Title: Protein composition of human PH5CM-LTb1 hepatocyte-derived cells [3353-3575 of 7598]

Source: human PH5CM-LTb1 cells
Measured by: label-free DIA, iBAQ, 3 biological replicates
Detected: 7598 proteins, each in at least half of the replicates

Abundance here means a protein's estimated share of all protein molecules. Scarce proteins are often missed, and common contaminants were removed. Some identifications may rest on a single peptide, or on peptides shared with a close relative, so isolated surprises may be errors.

3353. SPECC1L [Q69YQ0]  11 ppm
3354. RABGEF1 [Q9UJ41]  11 ppm
3355. HERC4 [Q5GLZ8]  11 ppm
3356. DNAJC6 [O75061]  11 ppm
3357. RRP7A [Q9Y3A4]  11 ppm
3358. MRPL55 [Q7Z7F7]  11 ppm
3359. NDUFS4 [O43181]  11 ppm
3360. TAB1 [Q15750]  11 ppm
3361. SCAF11 [Q99590]  11 ppm
3362. FECH [P22830]  11 ppm
3363. DAGLB [Q8NCG7]  11 ppm
3364. ARHGAP29 [Q52LW3]  11 ppm
3365. TPRKB [Q9Y3C4]  11 ppm
3366. CDK5RAP3 [Q96JB5]  11 ppm
3367. TMEM209 [Q96SK2]  11 ppm
3368. ADO [Q96SZ5]  11 ppm
3369. SCD5 [Q86SK9]  11 ppm
3370. CASP8 [Q14790]  11 ppm
3371. UTP4 [Q969X6]  11 ppm
3372. FRG1 [Q14331]  11 ppm
3373. GPHN [Q9NQX3]  11 ppm
3374. LAMTOR5 [O43504]  11 ppm
3375. FAM177A1 [Q8N128]  11 ppm
3376. HSP90AA4P [Q58FG1]  11 ppm
3377. RNF25 [Q96BH1]  11 ppm
3378. EIF4EBP1 [Q13541]  11 ppm
3379. RPS6KA5 [O75582]  11 ppm
3380. HSBP1 [O75506]  11 ppm
3381. GPATCH11 [Q8N954]  11 ppm
3382. MAP3K20 [Q9NYL2]  11 ppm
3383. RNGTT [O60942]  11 ppm
3384. IER3IP1 [Q9Y5U9]  11 ppm
3385. AMDHD2 [Q9Y303]  11 ppm
3386. FGD4 [Q96M96]  11 ppm
3387. NOL11 [Q9H8H0]  11 ppm
3388. CDC23 [Q9UJX2]  11 ppm
3389. PCCB [P05166]  11 ppm
3390. BCL10 [O95999]  11 ppm
3391. MTARC2 [Q969Z3]  11 ppm
3392. GLTP [Q9NZD2]  11 ppm
3393. TMUB1 [Q9BVT8]  11 ppm
3394. SPART [Q8N0X7]  11 ppm
3395. SLC30A1 [Q9Y6M5]  11 ppm
3396. RPL26L1 [Q9UNX3]  11 ppm
3397. NTPCR [Q9BSD7]  11 ppm
3398. NSUN4 [Q96CB9]  11 ppm
3399. FCHO2 [Q0JRZ9]  11 ppm
3400. VPS33A [Q96AX1]  11 ppm
3401. ASH2L [Q9UBL3]  11 ppm
3402. TPCN1 [Q9ULQ1]  11 ppm
3403. RRAGB [Q5VZM2]  11 ppm
3404. DHX38 [Q92620]  11 ppm
3405. URM1 [Q9BTM9]  11 ppm
3406. IGFBP2 [P18065]  11 ppm
3407. MBD2 [Q9UBB5]  11 ppm
3408. CHTF18 [Q8WVB6]  11 ppm
3409. OARD1 [Q9Y530]  11 ppm
3410. LPCAT2 [Q7L5N7]  11 ppm
3411. QRICH1 [Q2TAL8]  11 ppm
3412. AIRIM [Q9NX04]  11 ppm
3413. EIF2D [P41214]  11 ppm
3414. FHIP2A [Q5W0V3]  11 ppm
3415. SSH3 [Q8TE77]  11 ppm
3416. TST [Q16762]  11 ppm
3417. CEBPZ [Q03701]  11 ppm
3418. CLCC1 [Q96S66]  11 ppm
3419. C11orf54 [Q9H0W9]  11 ppm
3420. SDE2 [Q6IQ49]  11 ppm
3421. NDUFC2 [O95298]  11 ppm
3422. AARS2 [Q5JTZ9]  11 ppm
3423. THG1L [Q9NWX6]  11 ppm
3424. YJU2 [Q9BW85]  11 ppm
3425. SH3BP1 [Q9Y3L3]  11 ppm
3426. SLC27A4 [Q6P1M0]  11 ppm
3427. FHOD1 [Q9Y613]  11 ppm
3428. LARS2 [Q15031]  10 ppm
3429. PUS1 [Q9Y606]  10 ppm
3430. ADH6 [P28332]  10 ppm
3431. SPPL2C [Q8IUH8]  10 ppm
3432. CRTC1 [Q6UUV9]  10 ppm
3433. SUMF2 [Q8NBJ7]  10 ppm
3434. ECD [O95905]  10 ppm
3435. GAK [O14976]  10 ppm
3436. INTS11 [Q5TA45]  10 ppm
3437. CYSTM1 [Q9H1C7]  10 ppm
3438. HLTF [Q14527]  10 ppm
3439. CRIPT [Q9P021]  10 ppm
3440. SORBS2 [O94875]  10 ppm
3441. PLIN2 [Q99541]  10 ppm
3442. BCL7B [Q9BQE9]  10 ppm
3443. GYS1 [P13807]  10 ppm
3444. SNX8 [Q9Y5X2]  10 ppm
3445. SIN3A [Q96ST3]  10 ppm
3446. CUL5 [Q93034]  10 ppm
3447. SCO2 [O43819]  10 ppm
3448. CHCHD1 [Q96BP2]  10 ppm
3449. S100A2 [P29034]  10 ppm
3450. THOC7 [Q6I9Y2]  10 ppm
3451. GSK3A [P49840]  10 ppm
3452. HSDL1 [Q3SXM5]  10 ppm
3453. SPDL1 [Q96EA4]  10 ppm
3454. LAGE3 [Q14657]  10 ppm
3455. ILVBL [A1L0T0]  10 ppm
3456. BLOC1S1 [P78537]  10 ppm
3457. ITGA5 [P08648]  10 ppm
3458. CPT2 [P23786]  10 ppm
3459. TRIM56 [Q9BRZ2]  10 ppm
3460. PLA2G15 [Q8NCC3]  10 ppm
3461. DTL [Q9NZJ0]  10 ppm
3462. UACA [Q9BZF9]  10 ppm
3463. KIFBP [Q96EK5]  10 ppm
3464. LTV1 [Q96GA3]  10 ppm
3465. RANBP9 [Q96S59]  10 ppm
3466. HOMER3 [Q9NSC5]  10 ppm
3467. TRMT5 [Q32P41]  10 ppm
3468. PNPLA6 [Q8IY17]  10 ppm
3469. KIN [O60870]  10 ppm
3470. FLYWCH2 [Q96CP2]  10 ppm
3471. OTULIN [Q96BN8]  10 ppm
3472. LEMD3 [Q9Y2U8]  10 ppm
3473. METTL16 [Q86W50]  10 ppm
3474. MRPL30 [Q8TCC3]  10 ppm
3475. CIAO2A [Q9H5X1]  10 ppm
3476. GLB1 [P16278]  10 ppm
3477. TBL2 [Q9Y4P3]  10 ppm
3478. OCLN [Q16625]  10 ppm
3479. CST3 [P01034]  10 ppm
3480. WBP4 [O75554]  10 ppm
3481. SMYD3 [Q9H7B4]  10 ppm
3482. FNDC3B [Q53EP0]  10 ppm
3483. ATG5 [Q9H1Y0]  10 ppm
3484. ANKMY2 [Q8IV38]  10 ppm
3485. BORCS6 [Q96GS4]  10 ppm
3486. ERAP1 [Q9NZ08]  10 ppm
3487. RABGAP1 [Q9Y3P9]  10 ppm
3488. SCARB1 [Q8WTV0]  10 ppm
3489. VPS28 [Q9UK41]  10 ppm
3490. GTF2E1 [P29083]  10 ppm
3491. WDR4 [P57081]  10 ppm
3492. RNASEH2B [Q5TBB1]  10 ppm
3493. GEMIN4 [P57678]  10 ppm
3494. PRCP [P42785]  10 ppm
3495. PROSER2 [Q86WR7]  10 ppm
3496. METTL13 [Q8N6R0]  10 ppm
3497. MLKL [Q8NB16]  10 ppm
3498. PROCR [Q9UNN8]  10 ppm
3499. TEAD1 [P28347]  10 ppm
3500. CHAMP1 [Q96JM3]  10 ppm
3501. BRCC3 [P46736]  10 ppm
3502. GON7 [Q9BXV9]  10 ppm
3503. MRPS30 [Q9NP92]  10 ppm
3504. AMOTL2 [Q9Y2J4]  10 ppm
3505. ARMC8 [Q8IUR7]  10 ppm
3506. SDAD1 [Q9NVU7]  10 ppm
3507. SLC43A3 [Q8NBI5]  10 ppm
3508. KDM3B [Q7LBC6]  10 ppm
3509. PKP4 [Q99569]  9.9 ppm
3510. UBAP1 [Q9NZ09]  9.9 ppm
3511. SCYL2 [Q6P3W7]  9.9 ppm
3512. ISCU [Q9H1K1]  9.9 ppm
3513. MT-ATP6 [P00846]  9.9 ppm
3514. KIF23 [Q02241]  9.9 ppm
3515. MECP2 [P51608]  9.9 ppm
3516. TBPL1 [P62380]  9.9 ppm
3517. STEEP1 [Q9H5V9]  9.8 ppm
3518. ARK2N [Q96B23]  9.8 ppm
3519. THAP11 [Q96EK4]  9.8 ppm
3520. NUP42 [O15504]  9.8 ppm
3521. AAGAB [Q6PD74]  9.8 ppm
3522. PRKCD [Q05655]  9.8 ppm
3523. MACROD1 [Q9BQ69]  9.8 ppm
3524. HLA-C [P10321]  9.8 ppm
3525. GPX1 [P07203]  9.8 ppm
3526. MACF1 [Q9UPN3]  9.8 ppm
3527. RBM12B [Q8IXT5]  9.8 ppm
3528. ECT2 [Q9H8V3]  9.8 ppm
3529. MAP2K4 [P45985]  9.8 ppm
3530. FBXW11 [Q9UKB1]  9.8 ppm
3531. TMED8 [Q6PL24]  9.7 ppm
3532. USP48 [Q86UV5]  9.7 ppm
3533. TMEM41B [Q5BJD5]  9.7 ppm
3534. PPP4R2 [Q9NY27]  9.7 ppm
3535. RRP8 [O43159]  9.7 ppm
3536. DDX10 [Q13206]  9.7 ppm
3537. UBIAD1 [Q9Y5Z9]  9.7 ppm
3538. MAP2K7 [O14733]  9.7 ppm
3539. MTIF2 [P46199]  9.7 ppm
3540. RPRD2 [Q5VT52]  9.7 ppm
3541. STK10 [O94804]  9.7 ppm
3542. ANXA13 [P27216]  9.7 ppm
3543. CDS2 [O95674]  9.7 ppm
3544. UBQLN2 [Q9UHD9]  9.7 ppm
3545. UTP20 [O75691]  9.7 ppm
3546. DDB2 [Q92466]  9.6 ppm
3547. TTI2 [Q6NXR4]  9.6 ppm
3548. TMEM126A [Q9H061]  9.6 ppm
3549. MGAT2 [Q10469]  9.6 ppm
3550. PPIG [Q13427]  9.6 ppm
3551. JUND [P17535]  9.6 ppm
3552. SMARCA1 [P28370]  9.6 ppm
3553. PPM1H [Q9ULR3]  9.6 ppm
3554. CPSF2 [Q9P2I0]  9.6 ppm
3555. SMYD4 [Q8IYR2]  9.6 ppm
3556. UGGT2 [Q9NYU1]  9.6 ppm
3557. TRIM32 [Q13049]  9.6 ppm
3558. DIDO1 [Q9BTC0]  9.6 ppm
3559. POMK [Q9H5K3]  9.6 ppm
3560. ZNF346 [Q9UL40]  9.5 ppm
3561. WASHC2A [Q641Q2]  9.5 ppm
3562. DDX20 [Q9UHI6]  9.5 ppm
3563. AP1G2 [O75843]  9.5 ppm
3564. NDE1 [Q9NXR1]  9.5 ppm
3565. UFSP2 [Q9NUQ7]  9.5 ppm
3566. MVB12A [Q96EY5]  9.5 ppm
3567. RAC2 [P15153]  9.5 ppm
3568. TIMM21 [Q9BVV7]  9.5 ppm
3569. CGN [Q9P2M7]  9.5 ppm
3570. FASTKD5 [Q7L8L6]  9.5 ppm
3571. GALNT10 [Q86SR1]  9.5 ppm
3572. FBXL12 [Q9NXK8]  9.5 ppm
3573. ROBO1 [Q9Y6N7]  9.5 ppm
3574. INTS13 [Q9NVM9]  9.5 ppm
3575. GM2A [P17900]  9.5 ppm